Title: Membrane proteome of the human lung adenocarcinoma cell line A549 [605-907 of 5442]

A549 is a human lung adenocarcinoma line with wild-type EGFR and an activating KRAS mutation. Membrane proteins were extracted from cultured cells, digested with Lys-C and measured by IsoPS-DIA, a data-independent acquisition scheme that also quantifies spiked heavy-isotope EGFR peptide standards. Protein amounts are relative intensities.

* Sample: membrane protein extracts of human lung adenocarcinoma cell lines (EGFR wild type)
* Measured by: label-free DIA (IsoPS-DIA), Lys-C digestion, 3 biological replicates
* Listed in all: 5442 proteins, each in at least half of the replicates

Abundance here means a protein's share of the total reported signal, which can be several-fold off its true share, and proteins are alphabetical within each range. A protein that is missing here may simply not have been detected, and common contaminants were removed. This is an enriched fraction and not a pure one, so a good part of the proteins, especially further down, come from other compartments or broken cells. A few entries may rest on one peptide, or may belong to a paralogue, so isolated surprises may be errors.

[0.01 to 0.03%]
ABCB7 (Iron-sulfur clusters transporter ABCB7, mitochondrial): annotated in: mitochondrion; ABCD3 (ATP-binding cassette sub-family D member 3): annotated in: peroxisome; ABCG2 (Broad substrate specificity ATP-binding cassette transporter ABCG2): annotated in: cell membrane and apical cell membrane; ACAD9 (Complex I assembly factor ACAD9, mitochondrial): annotated in: mitochondrion; ACADM (Medium-chain specific acyl-CoA dehydrogenase, mitochondrial): annotated in: mitochondrion; ACADVL (Very long-chain specific acyl-CoA dehydrogenase, mitochondrial): annotated in: mitochondrion; ACOT9 (Acyl-coenzyme A thioesterase 9, mitochondrial): annotated in: mitochondrion; ACTR2 (Actin-related protein 2): annotated in: cytoplasm and cytoskeleton; ADCY7 (Adenylate cyclase type 7): annotated in: membrane; ADGRG6 (Adhesion G-protein coupled receptor G6): annotated in: cell membrane; ADPGK (ADP-dependent glucokinase): annotated in: secreted; AGPAT3 (1-acyl-sn-glycerol-3-phosphate acyltransferase gamma): annotated in: endoplasmic reticulum and nucleus; AGPAT5 (1-acyl-sn-glycerol-3-phosphate acyltransferase epsilon): annotated in: endoplasmic reticulum and nucleus; AGPS (Alkyldihydroxyacetonephosphate synthase, peroxisomal): annotated in: peroxisome; AGR2 (Anterior gradient protein 2 homolog): annotated in: secreted and endoplasmic reticulum; AGTRAP (Type-1 angiotensin II receptor-associated protein): annotated in: endoplasmic reticulum and Golgi; AKAP12 (A-kinase anchor protein 12): annotated in: cytoplasm and cell cortex; AKR1C2 (Aldo-keto reductase family 1 member C2): annotated in: cytoplasm and cytosol; ALDH7A1 (Alpha-aminoadipic semialdehyde dehydrogenase): annotated in: cytoplasm and cytosol; ALG1 (Chitobiosyldiphosphodolichol beta-mannosyltransferase): annotated in: endoplasmic reticulum; ALG2 (Alpha-1,3/1,6-mannosyltransferase ALG2): annotated in: endoplasmic reticulum; AMIGO2 (Amphoterin-induced protein 2): annotated in: cell membrane and nucleus; ANKLE2 (Ankyrin repeat and LEM domain-containing protein 2): annotated in: endoplasmic reticulum.
ANO6 (Anoctamin-6): annotated in: cell membrane; AP2B1 (AP-2 complex subunit beta): annotated in: cell membrane and membrane; APOOL (MICOS complex subunit MIC27): annotated in: mitochondrion; ARF6 (ADP-ribosylation factor 6): annotated in: cytoplasm and cytosol; ARMCX3 (Armadillo repeat-containing X-linked protein 3): annotated in: mitochondrion and cytoplasm; ARV1 (Protein ARV1): annotated in: endoplasmic reticulum; ASAH1 (Acid ceramidase): annotated in: lysosome and secreted; ATAD3A (ATPase family AAA domain-containing protein 3A): annotated in: mitochondrion; ATP11A (Phospholipid-transporting ATPase IH): annotated in: cell membrane and early endosome; ATP5PO (ATP synthase peripheral stalk subunit OSCP, mitochondrial): annotated in: mitochondrion; ATP6V0A2 (V-type proton ATPase 116 kDa subunit a 2): annotated in: cell membrane and endosome membrane; ATP6V0D1 (V-type proton ATPase subunit d 1): annotated in: membrane and lysosome; BAG2 (BAG family molecular chaperone regulator 2); BET1 (BET1 homolog): annotated in: endoplasmic reticulum and Golgi; BSG (Basigin): annotated in: melanosome and cell membrane; CACNA2D1 (Voltage-dependent calcium channel subunit alpha-2/delta-1): annotated in: membrane and cell membrane; CANT1 (Soluble calcium-activated nucleotidase 1): annotated in: endoplasmic reticulum and Golgi; CAV2 (Caveolin-2): annotated in: nucleus and cytoplasm; CCDC51 (Mitochondrial potassium channel): annotated in: mitochondrion; CCT2 (T-complex protein 1 subunit beta): annotated in: cytoplasm; CCT4 (T-complex protein 1 subunit delta): annotated in: cytoplasm and melanosome; CCT5 (T-complex protein 1 subunit epsilon): annotated in: cytoplasm and cytoskeleton; CCT6A (T-complex protein 1 subunit zeta): annotated in: cytoplasm.
CCT7 (T-complex protein 1 subunit eta): annotated in: cytoplasm; CCT8 (T-complex protein 1 subunit theta): annotated in: cytoplasm and cytoskeleton; CD14 (Monocyte differentiation antigen CD14): annotated in: cell membrane and secreted; CD151 (CD151 antigen): annotated in: cell membrane; CD38 (ADP-ribosyl cyclase/cyclic ADP-ribose hydrolase 1): annotated in: cell surface and membrane; CDH2 (Cadherin-2): annotated in: cell membrane and sarcolemma; CEACAM6 (Cell adhesion molecule CEACAM6): annotated in: cell membrane and apical cell membrane; CEPT1 (Choline/ethanolaminephosphotransferase 1): annotated in: endoplasmic reticulum and nucleus; CLGN (Calmegin): annotated in: endoplasmic reticulum; CLPTM1L (Lipid scramblase CLPTM1L): annotated in: endoplasmic reticulum; CLU (Clusterin): annotated in: secreted and cytoplasm; CNNM1 (Metal transporter CNNM1): annotated in: cell membrane; CNNM4 (Metal transporter CNNM4): annotated in: cell membrane; COA1 (Cytochrome c oxidase assembly factor 1 homolog): annotated in: mitochondrion; COPA (Coatomer subunit alpha): annotated in: cytoplasm and Golgi; CORO1C (Coronin-1C): annotated in: cell membrane and cell projection; COX20 (Cytochrome c oxidase assembly protein COX20, mitochondrial): annotated in: mitochondrion; COX7B (Cytochrome c oxidase subunit 7B, mitochondrial): annotated in: mitochondrion; CTAGE9 (cTAGE family member 9): annotated in: membrane; CTSB (Cathepsin B): annotated in: lysosome and melanosome; CUX1 (Protein CASP): annotated in: Golgi; CYP4F11 (Cytochrome P450 4F11): annotated in: endoplasmic reticulum and microsome membrane; CYP51A1 (Lanosterol 14-alpha demethylase): annotated in: endoplasmic reticulum and microsome membrane.
DAD1 (Dolichyl-diphosphooligosaccharide--protein glycosyltransferase subunit DAD1): annotated in: endoplasmic reticulum; DAP3 (Small ribosomal subunit protein mS29): annotated in: mitochondrion; DDX39A (ATP-dependent RNA helicase DDX39A): annotated in: nucleus and cytoplasm; DDX46 (Probable ATP-dependent RNA helicase DDX46): annotated in: nucleus and cajal body; DENND11 (DENN domain-containing protein 11); DHCR24 (Delta(24)-sterol reductase): annotated in: endoplasmic reticulum and Golgi; DHCR7 (7-dehydrocholesterol reductase): annotated in: endoplasmic reticulum; DHRS7B (Dehydrogenase/reductase SDR family member 7B): annotated in: endoplasmic reticulum; DHRSX (Polyprenol dehydrogenase): annotated in: lipid droplet and secreted; DPY19L1 (Protein C-mannosyl-transferase DPY19L1): annotated in: endoplasmic reticulum; DYNC1H1 (Cytoplasmic dynein 1 heavy chain 1): annotated in: cytoplasm and cytoskeleton; ECHS1 (Enoyl-CoA hydratase, mitochondrial): annotated in: mitochondrion; EFR3A (Protein EFR3 homolog A): annotated in: cell membrane and cytoplasm; EHD1 (EH domain-containing protein 1): annotated in: recycling endosome membrane and early endosome membrane; EHD4 (EH domain-containing protein 4): annotated in: early endosome membrane and recycling endosome membrane; EIF4A1 (Eukaryotic initiation factor 4A-I): annotated in: cytoplasm and perinuclear region; ELMOD2 (ELMO domain-containing protein 2); ENDOD1 (Endonuclease domain-containing 1 protein): annotated in: secreted; EPHB2 (Ephrin type-B receptor 2): annotated in: cell membrane and cell projection; ERBIN (Erbin): annotated in: cell junction and hemidesmosome; ERP29 (Endoplasmic reticulum resident protein 29): annotated in: endoplasmic reticulum and melanosome; ESYT2 (Extended synaptotagmin-2): annotated in: cell membrane and endoplasmic reticulum; EXT2 (Exostosin-2): annotated in: Golgi and endoplasmic reticulum.
EZR (Ezrin): annotated in: apical cell membrane and cell projection; FAF2 (FAS-associated factor 2): annotated in: cytoplasm and lipid droplet; FAM177A1 (Protein FAM177A1); FBL (rRNA 2'-O-methyltransferase fibrillarin): annotated in: nucleus and nucleolus; FDXR (NADPH:adrenodoxin oxidoreductase, mitochondrial): annotated in: mitochondrion; FN1 (Fibronectin): annotated in: secreted and extracellular space; FZD2 (Frizzled-2): annotated in: membrane and cell membrane; GALNT10 (Polypeptide N-acetylgalactosaminyltransferase 10): annotated in: Golgi; GDAP1 (Ganglioside-induced differentiation-associated protein 1): annotated in: mitochondrion and cytoplasm; GDE1 (Glycerophosphodiester phosphodiesterase 1): annotated in: cell membrane and cytoplasmic vesicle membrane; GFM1 (Elongation factor G, mitochondrial): annotated in: mitochondrion; GLB1 (Beta-galactosidase): annotated in: lysosome and cytoplasm; GLCE (D-glucuronyl C5-epimerase): annotated in: Golgi; GNA11 (Guanine nucleotide-binding protein subunit alpha-11): annotated in: cell membrane and cytoplasm; GNB3 (Guanine nucleotide-binding protein G(I)/G(S)/G(T) subunit beta-3); GNS (N-acetylglucosamine-6-sulfatase): annotated in: lysosome; GOLGB1 (Golgin subfamily B member 1): annotated in: Golgi; GOLM1 (Golgi membrane protein 1): annotated in: Golgi; GOSR2 (Golgi SNAP receptor complex member 2): annotated in: Golgi and endoplasmic reticulum; GPAA1 (GPI-anchor transamidase component GPAA1): annotated in: endoplasmic reticulum; GPI (Glucose-6-phosphate isomerase): annotated in: cytoplasm and secreted; GPR107 (Protein GPR107): annotated in: cell membrane and Golgi; GRAMD1B (Protein Aster-B): annotated in: endoplasmic reticulum and cell membrane.
H1-10 (Histone H1.10): annotated in: nucleus and chromosome; H2AX (Histone H2AX): annotated in: nucleus and chromosome; HINT2 (Adenosine 5'-monophosphoramidase HINT2): annotated in: mitochondrion; HK1 (Hexokinase-1): annotated in: mitochondrion and cytoplasm; HLA-A (HLA class I histocompatibility antigen, A alpha chain): annotated in: cell membrane and endoplasmic reticulum; HMOX1 (Heme oxygenase 1): annotated in: endoplasmic reticulum; HNRNPC (Heterogeneous nuclear ribonucleoproteins C1/C2): annotated in: nucleus; HNRNPR (Heterogeneous nuclear ribonucleoprotein R): annotated in: nucleus and microsome; HNRNPUL1 (Heterogeneous nuclear ribonucleoprotein U-like protein 1): annotated in: nucleus; HP1BP3 (Heterochromatin protein 1-binding protein 3): annotated in: nucleus and chromosome; HS2ST1 (Heparan sulfate 2-O-sulfotransferase 1): annotated in: Golgi; HYOU1 (Hypoxia up-regulated protein 1): annotated in: endoplasmic reticulum; IARS1 (Isoleucine--tRNA ligase, cytoplasmic): annotated in: cytoplasm and cytosol; IL21 (Interleukin-21): annotated in: secreted; ILF3 (Interleukin enhancer-binding factor 3): annotated in: nucleus and nucleolus; IQGAP1 (Ras GTPase-activating-like protein IQGAP1): annotated in: cell membrane and nucleus; ITGB6 (Integrin beta-6): annotated in: cell membrane and cell junction; JAGN1 (Protein jagunal homolog 1): annotated in: endoplasmic reticulum; JAK1 (Tyrosine-protein kinase JAK1): annotated in: endomembrane system; KIAA0319L (Dyslexia-associated protein KIAA0319-like protein): annotated in: cytoplasmic granule membrane and Golgi; KIDINS220 (Kinase D-interacting substrate of 220 kDa): annotated in: membrane and late endosome; KPNB1 (Importin subunit beta-1): annotated in: cytoplasm and nucleus; KTN1 (Kinectin): annotated in: endoplasmic reticulum.
KYNU (Kynureninase): annotated in: cytoplasm and cytosol; L1CAM (Neural cell adhesion molecule L1): annotated in: cell membrane and cell projection; LACTB (Serine beta-lactamase-like protein LACTB, mitochondrial): annotated in: mitochondrion; LCLAT1 (Lysocardiolipin acyltransferase 1): annotated in: endoplasmic reticulum; LNPK (Endoplasmic reticulum junction formation protein lunapark): annotated in: endoplasmic reticulum; LONP1 (Lon protease homolog, mitochondrial): annotated in: mitochondrion; LPCAT2 (Lysophosphatidylcholine acyltransferase 2): annotated in: endoplasmic reticulum and Golgi; LRRC57 (Leucine-rich repeat-containing protein 57): annotated in: membrane; LRRC8A (Volume-regulated anion channel subunit LRRC8A): annotated in: cell membrane and lysosome; LRRC8D (Volume-regulated anion channel subunit LRRC8D): annotated in: cell membrane and endoplasmic reticulum; LYN (Tyrosine-protein kinase Lyn): annotated in: cell membrane and nucleus; M6PR (Cation-dependent mannose-6-phosphate receptor): annotated in: lysosome; MAIP1 (m-AAA protease-interacting protein 1, mitochondrial): annotated in: mitochondrion; MAN1B1 (Endoplasmic reticulum mannosyl-oligosaccharide 1,2-alpha-mannosidase): annotated in: endoplasmic reticulum; MFN1 (Mitofusin-1): annotated in: mitochondrion and cytoplasm; MFN2 (Mitofusin-2): annotated in: mitochondrion; MFSD3 (Major facilitator superfamily domain-containing protein 3): annotated in: membrane; MGST3 (Glutathione S-transferase 3, mitochondrial): annotated in: mitochondrion; MIA2 (Melanoma inhibitory activity protein 2): annotated in: endoplasmic reticulum; MMP2 (72 kDa type IV collagenase): annotated in: secreted and extracellular space; MOSPD2 (Motile sperm domain-containing protein 2): annotated in: endoplasmic reticulum; MPC2 (Mitochondrial pyruvate carrier 2): annotated in: mitochondrion; MPZL1 (Myelin protein zero-like protein 1): annotated in: membrane.
MRPL10 (Large ribosomal subunit protein uL10m): annotated in: mitochondrion; MRPL12 (Large ribosomal subunit protein bL12m): annotated in: mitochondrion; MRPL15 (Large ribosomal subunit protein uL15m): annotated in: mitochondrion; MRPL3 (Large ribosomal subunit protein uL3m): annotated in: mitochondrion; MRPL37 (Large ribosomal subunit protein mL37): annotated in: mitochondrion; MRPL41 (Large ribosomal subunit protein mL41): annotated in: mitochondrion; MRPL43 (Large ribosomal subunit protein mL43): annotated in: mitochondrion; MRPS22 (Small ribosomal subunit protein mS22): annotated in: mitochondrion; MRPS34 (Small ribosomal subunit protein mS34): annotated in: mitochondrion; MRPS7 (Small ribosomal subunit protein uS7m): annotated in: mitochondrion; MT-ATP6 (ATP synthase F(0) complex subunit a): annotated in: mitochondrion; MT-ND2 (NADH-ubiquinone oxidoreductase chain 2): annotated in: mitochondrion; MTARC2 (Mitochondrial amidoxime reducing component 2): annotated in: mitochondrion and peroxisome; MTCH2 (Mitochondrial carrier homolog 2): annotated in: mitochondrion; MTHFD1L (Monofunctional C1-tetrahydrofolate synthase, mitochondrial): annotated in: mitochondrion; MTX1 (Metaxin-1): annotated in: membrane and mitochondrion; MYBBP1A (Myb-binding protein 1A): annotated in: cytoplasm and nucleus; MYO1E (Unconventional myosin-Ie): annotated in: cytoplasm and cytoskeleton; NAMPT (Nicotinamide phosphoribosyltransferase): annotated in: nucleus and cytoplasm; NAT14 (Probable N-acetyltransferase 14): annotated in: membrane; NDUFA10 (NADH dehydrogenase [ubiquinone] 1 alpha subcomplex subunit 10, mitochondrial): annotated in: mitochondrion; NDUFA11 (NADH dehydrogenase [ubiquinone] 1 alpha subcomplex subunit 11): annotated in: mitochondrion; NDUFA6 (NADH dehydrogenase [ubiquinone] 1 alpha subcomplex subunit 6): annotated in: mitochondrion.
NDUFA8 (NADH dehydrogenase [ubiquinone] 1 alpha subcomplex subunit 8): annotated in: mitochondrion; NDUFAF2 (NADH dehydrogenase [ubiquinone] 1 alpha subcomplex assembly factor 2): annotated in: mitochondrion; NDUFB4 (NADH dehydrogenase [ubiquinone] 1 beta subcomplex subunit 4): annotated in: mitochondrion; NDUFB8 (NADH dehydrogenase [ubiquinone] 1 beta subcomplex subunit 8, mitochondrial): annotated in: mitochondrion; NDUFS2 (NADH dehydrogenase [ubiquinone] iron-sulfur protein 2, mitochondrial): annotated in: mitochondrion; NDUFS3 (NADH dehydrogenase [ubiquinone] iron-sulfur protein 3, mitochondrial): annotated in: mitochondrion; NECTIN2 (Nectin-2): annotated in: cell membrane; NPM1 (Nucleophosmin): annotated in: nucleus and nucleolus; NRP1 (Neuropilin-1): annotated in: secreted and mitochondrion; NT5C3A (Cytosolic 5'-nucleotidase 3A): annotated in: cytoplasm and endoplasmic reticulum; OAT (Ornithine aminotransferase, mitochondrial): annotated in: mitochondrion; OPA3 (Optic atrophy 3 protein): annotated in: mitochondrion; ORMDL1 (ORM1-like protein 1): annotated in: endoplasmic reticulum; OXA1L (Mitochondrial inner membrane protein OXA1L): annotated in: mitochondrion; PAFAH2 (Platelet-activating factor acetylhydrolase 2, cytoplasmic): annotated in: cytoplasm and membrane; PAQR5 (Membrane progestin receptor gamma): annotated in: cell membrane; PCBP2 (Poly(rC)-binding protein 2): annotated in: nucleus and cytoplasm; PDHX (Pyruvate dehydrogenase protein X component, mitochondrial): annotated in: mitochondrion; PFKP (ATP-dependent 6-phosphofructokinase, platelet type): annotated in: cytoplasm; PIGO (GPI ethanolamine phosphate transferase 3, catalytic subunit): annotated in: endoplasmic reticulum; PIGU (GPI-anchor transamidase component PIGU): annotated in: endoplasmic reticulum; PITRM1 (Presequence protease, mitochondrial): annotated in: mitochondrion; PKD2 (Polycystin-2): annotated in: cell projection and cilium membrane.
PLGRKT (Plasminogen receptor (KT)): annotated in: cell membrane; PLSCR4 (Phospholipid scramblase 4): annotated in: cell membrane and nucleus; PNKD (Probable thioesterase PNKD): annotated in: cell membrane and mitochondrion; PNPT1 (Polyribonucleotide nucleotidyltransferase 1, mitochondrial): annotated in: cytoplasm and mitochondrion; PODXL (Podocalyxin): annotated in: apical cell membrane and cell projection; PPA2 (Inorganic pyrophosphatase 2, mitochondrial): annotated in: mitochondrion; PPIC (Peptidyl-prolyl cis-trans isomerase C): annotated in: cytoplasm; PPP2R5D (Serine/threonine-protein phosphatase 2A 56 kDa regulatory subunit delta isoform): annotated in: cytoplasm and nucleus; PRDX4 (Peroxiredoxin-4): annotated in: cytoplasm and endoplasmic reticulum; PRMT1 (Protein arginine N-methyltransferase 1): annotated in: nucleus and nucleoplasm; PSENEN (Gamma-secretase subunit PEN-2): annotated in: endoplasmic reticulum and Golgi; PSMA7 (Proteasome subunit alpha type-7): annotated in: cytoplasm and nucleus; PSMC2 (26S proteasome regulatory subunit 7): annotated in: cytoplasm; PSMC5 (26S proteasome regulatory subunit 8): annotated in: cytoplasm and nucleus; RAB27A (Ras-related protein Rab-27A): annotated in: membrane and melanosome; RAB5A (Ras-related protein Rab-5A): annotated in: cell membrane and early endosome membrane; RACK1 (Small ribosomal subunit protein RACK1): annotated in: cell membrane and cytoplasm; RCN1 (Reticulocalbin-1): annotated in: endoplasmic reticulum; RDH10 (Retinol dehydrogenase 10): annotated in: microsome membrane and endoplasmic reticulum; RGS20 (Regulator of G-protein signaling 20): annotated in: membrane and nucleus; RHOT1 (Mitochondrial Rho GTPase 1): annotated in: mitochondrion; RPL10 (Large ribosomal subunit protein uL16): annotated in: cytoplasm; RPL18A (Large ribosomal subunit protein eL20): annotated in: cytoplasm.
RPL30 (Large ribosomal subunit protein eL30): annotated in: cytoplasm; RPL31 (Large ribosomal subunit protein eL31): annotated in: cytoplasm; RPL34 (Large ribosomal subunit protein eL34): annotated in: cytoplasm and cytosol; RPL5 (Large ribosomal subunit protein uL18): annotated in: cytoplasm and nucleus; RPS13 (Small ribosomal subunit protein uS15): annotated in: cytoplasm and nucleus; RPS15A (Small ribosomal subunit protein uS8): annotated in: cytoplasm and nucleus; RPS17 (Small ribosomal subunit protein eS17): annotated in: cytoplasm and nucleus; RPS23 (Small ribosomal subunit protein uS12): annotated in: cytoplasm and cytosol; RPS24 (Small ribosomal subunit protein eS24): annotated in: cytoplasm and nucleus; RPSA2/RPSA (Small ribosomal subunit protein uS2B): annotated in: cell membrane and cytoplasm; RRBP1 (Ribosome-binding protein 1): annotated in: endoplasmic reticulum; RTN4 (Reticulon-4): annotated in: endoplasmic reticulum and cell membrane; SAR1A (Small COPII coat GTPase SAR1A): annotated in: endoplasmic reticulum and Golgi; SDC1 (Syndecan-1): annotated in: membrane and secreted; SDCBP (Syntenin-1): annotated in: cell junction and focal adhesion; SDF4 (45 kDa calcium-binding protein): annotated in: Golgi and cytoplasm; SEC22A (Vesicle-trafficking protein SEC22a): annotated in: endoplasmic reticulum; SEC22B (Vesicle-trafficking protein SEC22b): annotated in: endoplasmic reticulum and Golgi; SEPTIN9 (Septin-9): annotated in: cytoplasm and cytoskeleton; SFXN4 (Sideroflexin-4): annotated in: mitochondrion; SLC15A4 (Solute carrier family 15 member 4): annotated in: lysosome and endosome membrane; SLC16A1 (Monocarboxylate transporter 1): annotated in: cell membrane and basolateral cell membrane; SLC17A5 (Sialin): annotated in: basolateral cell membrane and cytoplasmic vesicle.
SLC25A17 (Peroxisomal membrane protein PMP34): annotated in: cytoplasm and peroxisome; SLC25A20 (Mitochondrial carnitine/acylcarnitine carrier protein): annotated in: mitochondrion; SLC27A4 (Long-chain fatty acid transport protein 4): annotated in: endoplasmic reticulum; SLC30A6 (Zinc transporter 6): annotated in: Golgi; SLC33A1 (Acetyl-coenzyme A transporter 1): annotated in: endoplasmic reticulum; SLC35F6 (Solute carrier family 35 member F6): annotated in: mitochondrion and lysosome; SLC38A1 (Sodium-coupled neutral amino acid symporter 1): annotated in: cell membrane; SLC38A2 (Sodium-coupled neutral amino acid symporter 2): annotated in: cell membrane; SLC4A2 (Anion exchange protein 2): annotated in: apical cell membrane and basolateral cell membrane; SMIM20 (Small integral membrane protein 20): annotated in: mitochondrion and secreted; SNRNP70 (U1 small nuclear ribonucleoprotein 70 kDa): annotated in: nucleus and nucleoplasm; SNRPD1 (Small nuclear ribonucleoprotein Sm D1): annotated in: cytoplasm and cytosol; SNRPD2 (Small nuclear ribonucleoprotein Sm D2): annotated in: cytoplasm and cytosol; SNRPD3 (Small nuclear ribonucleoprotein Sm D3): annotated in: cytoplasm and cytosol; SPTBN1 (Spectrin beta chain, non-erythrocytic 1): annotated in: cytoplasm and cytoskeleton; SQSTM1 (Sequestosome-1): annotated in: cytoplasmic vesicle and autophagosome; SRPRA (Signal recognition particle receptor subunit alpha): annotated in: endoplasmic reticulum; STX4 (Syntaxin-4): annotated in: cell membrane and cell projection; STX8 (Syntaxin-8): annotated in: membrane; SUCLA2 (Succinate--CoA ligase [ADP-forming] subunit beta, mitochondrial): annotated in: mitochondrion; SUCLG2 (Succinate--CoA ligase [GDP-forming] subunit beta, mitochondrial): annotated in: mitochondrion; SYPL1 (Synaptophysin-like protein 1): annotated in: cytoplasmic vesicle membrane and melanosome; SYT1 (Synaptotagmin-1): annotated in: cytoplasmic vesicle and secretory vesicle membrane.
TALDO1 (Transaldolase): annotated in: nucleus and cytoplasm; TBL2 (Transducin beta-like protein 2); TERF2 (Telomeric repeat-binding factor 2): annotated in: nucleus and chromosome; TEX264 (Testis-expressed protein 264): annotated in: endoplasmic reticulum and cytoplasmic vesicle; TIMM50 (Mitochondrial import inner membrane translocase subunit TIM50): annotated in: mitochondrion and nucleus; TIMMDC1 (Complex I assembly factor TIMMDC1, mitochondrial): annotated in: mitochondrion; TLCD4 (TLC domain-containing protein 4): annotated in: membrane; TMED9 (Transmembrane emp24 domain-containing protein 9): annotated in: endoplasmic reticulum and Golgi; TMEM106B (Transmembrane protein 106B): annotated in: late endosome membrane and lysosome; TMEM135 (Transmembrane protein 135): annotated in: mitochondrion and peroxisome; TMEM165 (Putative divalent cation/proton antiporter TMEM165): annotated in: Golgi; TMEM41B (Transmembrane protein 41B): annotated in: endoplasmic reticulum and endomembrane system; TMEM70 (Transmembrane protein 70, mitochondrial): annotated in: mitochondrion; TMEM87A (Transmembrane protein 87A): annotated in: cell membrane and Golgi; TMUB2 (Transmembrane and ubiquitin-like domain-containing protein 2): annotated in: membrane; TOR1AIP1 (Torsin-1A-interacting protein 1): annotated in: nucleus; TRAP1 (Heat shock protein 75 kDa, mitochondrial): annotated in: mitochondrion; TRIM28 (Transcription intermediary factor 1-beta): annotated in: nucleus; TUBA4A (Tubulin alpha-4A chain): annotated in: cytoplasm and cytoskeleton; UGT1A6 (UDP-glucuronosyltransferase 1A6): annotated in: microsome and endoplasmic reticulum; UNC93B1 (Protein unc-93 homolog B1): annotated in: endoplasmic reticulum and endosome; VKORC1L1 (Vitamin K epoxide reductase complex subunit 1-like protein 1): annotated in: endoplasmic reticulum; VLDLR (Very low-density lipoprotein receptor): annotated in: cell membrane and membrane.
VMP1 (Vacuole membrane protein 1): annotated in: endoplasmic reticulum and cell membrane; XRCC6 (X-ray repair cross-complementing protein 6): annotated in: nucleus and chromosome; YIPF1 (Protein YIPF1): annotated in: Golgi and late endosome membrane; ZDHHC13 (Palmitoyltransferase ZDHHC13): annotated in: Golgi and cytoplasmic vesicle membrane.